## Gallus gallus 7-methylguanosine phosphate-specific 5'-nucleotidase (NT5C3B) [Q5ZKF6]

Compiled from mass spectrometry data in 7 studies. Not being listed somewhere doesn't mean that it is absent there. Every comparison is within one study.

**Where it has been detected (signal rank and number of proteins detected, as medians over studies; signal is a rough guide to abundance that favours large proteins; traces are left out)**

- liver	rank 1500 of 5300 (1 study)
- DT40 cells	rank 1900 of 5100 (2 studies, 1800 to 1900)
- DF-1 cells (Gallus gallus with Infectious bursal disease virus)	rank 1500 of 2900 (1 study)
- DF-1 cells	rank 1600 of 2800 (1 study)
- chondrogenic micromass culture	rank 2400 of 5900 (1 study)
- brain	rank 3600 of 6300 (1 study)
- midbrain	rank 4000 of 5800 (1 study)

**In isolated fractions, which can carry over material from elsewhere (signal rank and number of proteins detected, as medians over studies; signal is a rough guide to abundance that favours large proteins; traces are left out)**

- DT40 cells, chromatin	rank 1300 of 5700 (1 study)

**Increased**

- SILAC-labelled chicken DF-1 fibroblast cells | chicken type I interferon (6 h) vs mock | 2.1x (n=2)